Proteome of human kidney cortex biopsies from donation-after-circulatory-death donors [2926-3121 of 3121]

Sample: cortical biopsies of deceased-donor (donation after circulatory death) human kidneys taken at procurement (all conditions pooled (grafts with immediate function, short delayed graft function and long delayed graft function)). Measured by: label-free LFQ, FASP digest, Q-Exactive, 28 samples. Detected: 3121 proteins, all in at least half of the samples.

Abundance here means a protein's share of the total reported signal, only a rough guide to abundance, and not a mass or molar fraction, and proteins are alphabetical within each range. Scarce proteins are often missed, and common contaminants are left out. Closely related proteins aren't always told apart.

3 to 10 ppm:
ATP-binding cassette sub-family C member 2 (ABCC2) [Q92887]; ATP-binding cassette sub-family C member 6 (ABCC6) [O95255]; A-kinase anchor protein 8 (AKAP8) [O43823]; Probable imidazolonepropionase (AMDHD1) [Q96NU7]; Arpin (ARPIN/AP3S2) [Q7Z6K5]; Extracellular calcium-sensing receptor (CASR) [P41180]; Chromobox protein homolog 5 (CBX5) [P45973]; Protein CASP (CUX1) [Q13948].
Cytochrome P450 4F2 (CYP4F2) [P78329]; Derlin-2 (DERL2) [Q9GZP9]; Translation initiation factor eIF2B subunit gamma (EIF2B3) [Q9NR50]; Endothelial cell-selective adhesion molecule (ESAM) [Q96AP7]; Fermitin family homolog 3 (FERMT3) [Q86UX7]; Glucosamine 6-phosphate N-acetyltransferase (GNPNAT1) [Q96EK6]; GRIP1-associated protein 1 (GRIPAP1) [Q4V328]; Putative GTP-binding protein 6 (GTPBP6) [O43824].
5'-deoxynucleotidase HDDC2 (HDDC2) [Q7Z4H3]; Protein Hook homolog 3 (HOOK3) [Q86VS8]; Mitochondrial calcium uniporter regulator 1 (MCUR1) [Q96AQ8]; Calcium uptake protein 1, mitochondrial (MICU1) [Q9BPX6]; DBH-like monooxygenase protein 1 (MOXD1) [Q6UVY6]; C-type mannose receptor 2 (MRC2) [Q9UBG0]; Large ribosomal subunit protein bL17m (MRPL17) [Q9NRX2]; N-alpha-acetyltransferase 10 (NAA10) [P41227].
Acyl-coenzyme A diphosphatase NUDT19 (NUDT19) [A8MXV4]; Nucleoporin p54 (NUP54) [Q7Z3B4]; Optineurin (OPTN) [Q96CV9]; Protein PALS2 (PALS2) [Q9NZW5]; Phytanoyl-CoA hydroxylase-interacting protein-like (PHYHIPL) [Q96FC7]; Fibrocystin-L (PKHD1L1/CEMIP2) [Q86WI1]; Phospholipid transfer protein (PLTP) [P55058]; Protein O-glucosyltransferase 3 (POGLUT3) [Q7Z4H8].
Protein kinase C iota type (PRKCI) [P41743]; Focal adhesion kinase 1 (PTK2) [Q05397]; Ras-related protein Rab-3D (RAB3D/RAB3A) [O95716]; E3 ubiquitin-protein ligase RNF114 (RNF114) [Q9Y508]; Scaffold attachment factor B2 (SAFB2) [Q14151]; Stearoyl-CoA desaturase 5 (SCD5) [Q86SK9]; N-terminal kinase-like protein (SCYL1) [Q96KG9]; Solute carrier family 22 member 4 (SLC22A4) [Q9H015].
Long-chain fatty acid transport protein 4 (SLC27A4) [Q6P1M0]; Acetyl-coenzyme A transporter 1 (SLC33A1) [O00400]; TBC1 domain family member 9B (TBC1D9B) [Q66K14]; TIP41-like protein (TIPRL) [O75663]; Tumor protein D53 (TPD52L1) [Q16890]; Tubulin polymerization-promoting protein (TPPP) [O94811]; Thioredoxin, mitochondrial (TXN2) [Q99757]; Ubiquitin domain-containing protein UBFD1 (UBFD1) [O14562].
Vacuolar protein sorting-associated protein 53 homolog (VPS53) [Q5VIR6]; Putative WAS protein family homolog 3 (WASH3P/WASH2P/WASHC1/…) [C4AMC7]; WD repeat-containing protein 13 (WDR13) [Q9H1Z4]; YTH domain-containing family protein 2 (YTHDF2) [Q9Y5A9]; Zinc finger CCCH domain-containing protein 15 (ZC3H15) [Q8WU90].

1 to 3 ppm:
ATP-binding cassette sub-family C member 4 (ABCC4) [O15439]; ATP-binding cassette sub-family F member 1 (ABCF1) [Q8NE71]; Afamin (AFM) [P43652]; RAC-alpha serine/threonine-protein kinase (AKT1/AKT3) [P31749]; Dol-P-Man:Man(5)GlcNAc(2)-PP-Dol alpha-1,3-mannosyltransferase (ALG3) [Q92685]; Ankyrin repeat domain-containing protein 2 (ANKRD2) [Q9GZV1]; Arf-GAP with Rho-GAP domain, ANK repeat and PH domain-containing protein 1 (ARAP1) [Q96P48]; ADP-ribosylation factor GTPase-activating protein 3 (ARFGAP3) [Q9NP61]; Arginyl-tRNA--protein transferase 1 (ATE1) [O95260]; V-type proton ATPase subunit d 2 (ATP6V0D2) [Q8N8Y2]; BCL2/adenovirus E1B 19 kDa protein-interacting protein 3 (BNIP3) [Q12983]; Butyrophilin subfamily 3 member A3 (BTN3A3/BTN3A2/BTN3A1) [O00478]; Multifunctional protein CAD (CAD) [P27708]; Coiled-coil and C2 domain-containing protein 1A (CC2D1A) [Q6P1N0]; Cdc42 effector protein 4 (CDC42EP4) [Q9H3Q1]; Cyclin-dependent kinase 5 (CDK5) [Q00535]; Ceroid-lipofuscinosis neuronal protein 5 (CLN5) [A0A087WZY0]; Metal transporter CNNM3 (CNNM3) [Q8NE01]; Carboxypeptidase D (CPD) [O75976]; Death domain-containing protein CRADD (CRADD) [P78560]; Crk-like protein (CRKL) [P46109]; Tyrosine-protein kinase CSK (CSK) [P41240]; Nucleolar RNA helicase 2 (DDX21) [Q9NR30]; Distal membrane-arm assembly complex protein 2 (DMAC2) [Q9NW81]; DnaJ homolog subfamily C member 10 (DNAJC10) [Q8IXB1]; Dystrobrevin alpha (DTNA/DTNB) [Q9Y4J8]; Engulfment and cell motility protein 3 (ELMO3) [Q96BJ8]; Endomucin (EMCN) [Q9ULC0]; Protein 4.1 (EPB41) [P11171].
Epiplakin (EPPK1) [P58107]; Exocyst complex component 3 (EXOC3) [O60645]; FAST kinase domain-containing protein 2, mitochondrial (FASTKD2) [Q9NYY8]; Squalene synthase (FDFT1) [P37268]; Protein FMC1 homolog (FMC1/LUC7L2) [Q96HJ9]; Formin-like protein 3 (FMNL3/FMNL2) [Q8IVF7]; FRAS1-related extracellular matrix protein 2 (FREM2) [Q5SZK8]; Glucose-6-phosphatase catalytic subunit 1 (G6PC1) [P35575]; PDZ domain-containing protein GIPC1 (GIPC1/GIPC3) [O14908]; Guanine nucleotide-binding protein-like 1 (GNL1) [P36915]; EKC/KEOPS complex subunit GON7 (GON7) [Q9BXV9]; Glycogen [starch] synthase, muscle (GYS1) [P13807]; HLA class I histocompatibility antigen, alpha chain E (HLA-E) [P13747]; L-fucose dehydrogenase (HSD17B14) [Q9BPX1]; Interferon-induced protein with tetratricopeptide repeats 5 (IFIT5) [Q13325]; IQ domain-containing protein C (IQCC) [Q4KMZ1]; Immunity-related GTPase family Q protein (IRGQ) [Q8WZA9]; Integrin beta-4 (ITGB4) [P16144]; Inositol 1,4,5-trisphosphate-gated calcium channel ITPR1 (ITPR1) [Q14643]; Keratin, type II cytoskeletal 7 (KRT7) [P08729]; Laminin subunit alpha-1 (LAMA1) [P25391]; Laminin subunit alpha-4 (LAMA4) [Q16363]; Leucine carboxyl methyltransferase 1 (LCMT1) [Q9UIC8]; Lipolysis-stimulated lipoprotein receptor (LSR) [Q86X29]; Protein LZIC (LZIC) [Q8WZA0]; Lysosomal alpha-mannosidase (MAN2B1) [O00754]; E3 ubiquitin-protein ligase MARCHF5 (MARCHF5) [Q9NX47]; Multimerin-2 (MMRN2) [Q9H8L6]; Large ribosomal subunit protein bL28m (MRPL28) [Q13084].
Large ribosomal subunit protein uL30m (MRPL30) [Q8TCC3]; Myosin-11 (MYH11) [P35749]; Unconventional myosin-XVB (MYO15B) [Q96JP2]; Serine/threonine-protein kinase Nek9 (NEK9) [Q8TD19]; Nicotinamide/nicotinic acid mononucleotide adenylyltransferase 3 (NMNAT3) [Q96T66]; Platelet-activating factor acetylhydrolase 2, cytoplasmic (PAFAH2) [Q99487]; Palmdelphin (PALMD) [Q9NP74]; Protein PALS1 (PALS1) [Q8N3R9]; [Pyruvate dehydrogenase (acetyl-transferring)] kinase isozyme 4, mitochondrial (PDK4) [Q16654]; All trans-polyprenyl-diphosphate synthase PDSS2 (PDSS2) [Q86YH6]; N-acetylmuramoyl-L-alanine amidase (PGLYRP2) [Q96PD5]; GPI-anchor transamidase (PIGK) [Q92643]; Phosphatidylinositol 3-kinase regulatory subunit beta (PIK3R2) [O00459]; DNA-directed RNA polymerases I, II, and III subunit RPABC1 (POLR2E) [P19388]; Serum paraoxonase/arylesterase 1 (PON1) [P27169]; Peptidyl-prolyl cis-trans isomerase D (PPID) [Q08752]; Serine/threonine-protein phosphatase 6 catalytic subunit (PPP6C) [O00743]; Serine/threonine-protein phosphatase 6 regulatory subunit 3 (PPP6R3) [Q5H9R7]; cGMP-dependent protein kinase 1 (PRKG1) [Q13976]; Inactive tyrosine-protein kinase 7 (PTK7) [Q13308]; Parvalbumin alpha (PVALB) [P20472]; Transcriptional regulator QRICH1 (QRICH1) [Q2TAL8]; Ras-related protein Rab-12 (RAB12) [Q6IQ22]; Ran-binding protein 3 (RANBP3) [Q9H6Z4]; Ras-related protein Rap-2b (RAP2B) [P61225]; RNA-binding protein 39 (RBM39) [Q14498]; Chaperone Ric-8A (RIC8A) [Q9NPQ8]; Regulation of nuclear pre-mRNA domain-containing protein 1A (RPRD1A) [Q96P16]; Ribonucleoside-diphosphate reductase subunit M2 B (RRM2B) [Q7LG56].
NAD(P)H oxidoreductase RTN4IP1, mitochondrial (RTN4IP1) [Q8WWV3]; Protein scribble homolog (SCRIB) [Q14160]; Protein transport protein Sec24A (SEC24A) [O95486]; Protein transport protein Sec24B (SEC24B) [O95487]; Nucleoporin SEH1 (SEH1L) [Q96EE3]; Superkiller complex protein 2 (SKIC2) [Q15477]; Solute carrier family 12 member 3 (SLC12A3) [P55017]; Solute carrier family 12 member 4 (SLC12A4/SLC12A6) [Q9UP95]; Mitochondrial thiamine pyrophosphate carrier (SLC25A19) [Q9HC21]; Sodium-dependent phosphate transport protein 2B (SLC34A2) [O95436]; Sodium- and chloride-dependent GABA transporter 2 (SLC6A13) [Q9NSD5]; Sodium/hydrogen exchanger 3 (SLC9A3) [P48764]; Antileukoproteinase (SLPI) [P03973]; SWI/SNF-related matrix-associated actin-dependent regulator of chromatin subfamily D member 2 (SMARCD2/SMARCD3) [Q92925]; Sphingomyelin phosphodiesterase (SMPD1) [P17405]; Smoothelin (SMTN) [P53814]; SNARE-associated protein Snapin (SNAPIN) [O95295]; Osteopontin (SPP1) [P10451]; Serine/arginine-rich splicing factor 3 (SRSF3) [P84103]; Stimulator of interferon genes protein (STING1) [Q86WV6]; Stathmin (STMN1) [P16949]; Symplekin (SYMPK) [Q92797]; Synaptogyrin-1 (SYNGR1) [O43759]; TBC1 domain family member 10A (TBC1D10A) [Q9BXI6]; TBC1 domain family member 17 (TBC1D17) [Q9HA65]; TBC domain-containing protein kinase-like protein (TBCK) [Q8TEA7]; Alpha-globin transcription factor CP2 (TFCP2) [Q12800]; Acyl-coenzyme A thioesterase THEM4 (THEM4) [Q5T1C6]; Thrombospondin type-1 domain-containing protein 7A (THSD7A) [Q9UPZ6].
Calcium load-activated calcium channel (TMCO1) [Q9UM00]; Transportin-3 (TNPO3) [Q9Y5L0]; DNA topoisomerase 2-beta (TOP2B) [Q02880]; Two pore channel protein 1 (TPCN1) [Q9ULQ1]; Trafficking protein particle complex subunit 4 (TRAPPC4) [Q9Y296]; E3 ubiquitin-protein ligase TRIP12 (TRIP12) [Q14669]; tRNA (adenine(58)-N(1))-methyltransferase, mitochondrial (TRMT61B) [Q9BVS5]; Tetraspanin-33 (TSPAN33) [Q86UF1]; Tetratricopeptide repeat protein 39B (TTC39B) [Q5VTQ0]; Gamma-tubulin complex component 3 (TUBGCP3) [Q96CW5]; Alpha-taxilin (TXLNA) [P40222]; Tryptophan--tRNA ligase, mitochondrial (WARS2) [Q9UGM6]; Zinc finger and BTB domain-containing protein 11 (ZBTB11) [O95625]; Centromere/kinetochore protein zw10 homolog (ZW10) [O43264].

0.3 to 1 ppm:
AP-1 complex subunit mu-2 (AP1M2) [Q9Y6Q5]; Cysteine protease ATG4B (ATG4B) [Q9Y4P1]; Platelet glycoprotein 4 (CD36) [P16671]; Chitinase-3-like protein 1 (CHI3L1) [P36222]; CCR4-NOT transcription complex subunit 1 (CNOT1) [A5YKK6]; Exosome complex component RRP4 (EXOSC2) [Q13868]; Protein NOXP20 (FAM114A1) [Q8IWE2]; Integral membrane protein 2B (ITM2B) [Q9Y287]; Nectin-2 (NECTIN2) [Q92692]; Sodium-dependent phosphate transport protein 2A (SLC34A1) [Q06495]; Nesprin-1 (SYNE1) [Q8NF91]; Pre-mRNA-splicing regulator WTAP (WTAP) [Q15007].

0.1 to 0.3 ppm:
High mobility group nucleosome-binding domain-containing protein 4 (HMGN4) [O00479].